**LOC100281700 (Aldehyde dehydrogenase) in Zea mays**

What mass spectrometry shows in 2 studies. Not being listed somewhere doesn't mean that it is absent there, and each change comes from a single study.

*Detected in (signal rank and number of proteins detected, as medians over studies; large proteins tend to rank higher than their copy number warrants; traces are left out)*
- leaf | #550 of 1400 (2 studies, 340 to 760)

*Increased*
- low nitrogen (10% N) vs high nitrogen (100% N) [leaves of popcorn inbred line P2 (high nitrogen use efficiency) at V6 stage]: 2× (n=3)

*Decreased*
- PEG osmotic stress vs control in tolerant line [leaves of popcorn maize seedlings of the osmotic-tolerant inbred line 1824-2]: 2.8× (n=3)